== NOP2 25S rRNA (cytosine(2870)-C(5))-methyltransferase, Saccharomyces cerevisiae ==

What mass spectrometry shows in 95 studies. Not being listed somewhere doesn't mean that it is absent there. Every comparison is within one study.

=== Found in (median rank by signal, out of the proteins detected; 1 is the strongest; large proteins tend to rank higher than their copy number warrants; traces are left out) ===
  cultured cells [no. 610 of 3000 (80 studies, middle half 480 to 850)]
  meiotic cells [no. 850 of 2600 (1 study)]
  colonies [no. 1000 of 2500 (1 study)]

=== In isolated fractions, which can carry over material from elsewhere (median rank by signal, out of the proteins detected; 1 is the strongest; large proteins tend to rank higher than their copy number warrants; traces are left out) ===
  cultured cells, pellet fraction (high molecular weight complexes) [no. 4 of 830 (1 study)]
  cultured cells, crude membranes [no. 210 of 3500 (1 study)]
  cultured cells, 78,000 g pellet [no. 190 of 2800 (1 study)]
  cultured cells, size-exclusion fraction 5 (high molecular weight) [no. 91 of 610 (1 study)]
  cultured cells, size-exclusion fraction 6 (high molecular weight) [no. 97 of 580 (1 study)]
  cultured cells, 24,000 g pellet [no. 260 of 3400 (1 study)]
  cultured cells, chromatin [no. 300 of 4300 (2 studies, 190 to 420)]
  cultured cells, 12,000 g pellet [no. 340 of 3600 (1 study)]
  cultured cells, ribosomes [no. 250 of 1900 (1 study)]
  cultured cells, nucleus [no. 350 of 3400 (2 studies, 280 to 420)]
  cultured cells, 6,000 g pellet [no. 460 of 4000 (1 study)]
  cultured cells, insoluble fraction [no. 400 of 3000 (2 studies, 260 to 540)]
  cultured cells, soluble fraction [no. 400 of 2700 (3 studies, 260 to 470)]
  cultured cells, cytosol [no. 460 of 2600 (1 study)]
  cultured cells, 1,000 g pellet [no. 580 of 3900 (1 study)]
  cultured cells, vacuoles [no. 320 of 1200 (1 study)]
  cultured cells, ER membranes, Rtn1 immunoisolation [no. 380 of 1600 (1 study)]
  cultured cells, 3,000 g pellet [no. 670 of 3900 (1 study)]

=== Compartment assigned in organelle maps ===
  nucleus [yeast cells]

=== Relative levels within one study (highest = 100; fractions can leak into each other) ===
  fractions of cultured cells: ER membranes, Rtn1 immunoisolation 100, crude membranes 91, whole 44, carbonate-washed membranes 15
  fractions of cultured cells: 30 kDa filter retentate 100, 100 kDa filter retentate 66, 50 kDa filter retentate 47
  fractions of cultured cells: 78,000 g pellet 100, 24,000 g pellet 55, 12,000 g pellet 40, 6,000 g pellet 37, down to 3,000 g pellet 27

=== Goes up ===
  2 h recovery vs YPE growth, wild type — Saccharomyces cerevisiae cells — 1.7x (n=3)

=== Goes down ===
  tunicamycin (4 h) vs untreated — wild-type Saccharomyces cerevisiae cells grown in SCD medium — 1.7x (n=4)
  tunicamycin (4 h) vs untreated, in rpn4 deletion cells — wild-type Saccharomyces cerevisiae cells grown in SCD medium — 1.5x (n=4)
  46 °C for 30 min vs 25 °C — soluble fraction of Saccharomyces cerevisiae cultures — 4.6x (n=3)
  nitrogen limitation (C/N 50) vs carbon limitation — Saccharomyces cerevisiae chemostat cultures at dilution rate 0.2 per hour — 1.4x (n=2)
  42 °C for 60 min vs 25 °C, Hsf1-depleted Msn2/4-deleted cells — Saccharomyces cerevisiae cells — 1.8x (n=3)
  37 °C for 60 min vs 25 °C, Hsf1-depleted Msn2/4-deleted cells — Saccharomyces cerevisiae cells — 1.6x (n=3)
  Hsf1 depletion with Msn2/Msn4 deletion vs wild type, at 42 °C for 60 min — Saccharomyces cerevisiae cells — 1.6x (n=3)
  42 °C for 30 min vs 25 °C, Hsf1-depleted Msn2/4-deleted cells — Saccharomyces cerevisiae anchor-away strain cells — 1.6x (n=3)
  2 ug/ml tunicamycin (3 h) vs untreated — whole-cell homogenate of Saccharomyces cerevisiae (strain SSY122) cells grown in SCD medium — 1.6x (n=3)
  ethanol vs glucose as carbon source, wild type — Saccharomyces cerevisiae cells — 1.9x (n=4)

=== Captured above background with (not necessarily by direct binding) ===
  eIF2A-TAP pull-down vs total lysate input — Saccharomyces cerevisiae eIF2A-TAP strain with catalytic-dead Xrn1 (D206A), grown in YPGlu medium — 3.5x (n=6)
  Xrn1-TAP eluate vs total cell extract, post-diauxic shift — Xrn1-TAP affinity purifications from Saccharomyces cerevisiae (BY4741 background) vs total cell extracts of Saccharomyces cerevisiae Xrn1-TAP strain (BY4741 background) — quantified only in Xrn1-TAP eluate (n=3)

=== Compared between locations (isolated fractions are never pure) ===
  pellet vs supernatant fraction, unstressed — high-speed sedimentation fractions of cross-linked lysate of Saccharomyces cerevisiae cells expressing Myc-tagged Tpk3 — 16x higher (n=3)
  Elo3-isolated ER membranes vs whole cell lysate — Saccharomyces cerevisiae cells expressing Elo3 bait grown in SCD complete medium — 3.6x lower (n=3)
  Rtn1-isolated ER membranes vs whole cell lysate — Saccharomyces cerevisiae cells expressing Rtn1 bait grown in SCD complete medium — 3.6x lower (n=3)

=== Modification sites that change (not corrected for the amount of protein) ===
  S553 phosphorylation (P40991): nitrogen starvation vs exponential growth, wild type — Saccharomyces cerevisiae wild-type cells grown in synthetic dextrose complete medium — 2.5x lower (n=6)
  T194 phosphorylation (P40991): nitrogen starvation vs exponential growth, wild type — Saccharomyces cerevisiae wild-type cells grown in synthetic dextrose complete medium — 1.6x lower (n=6)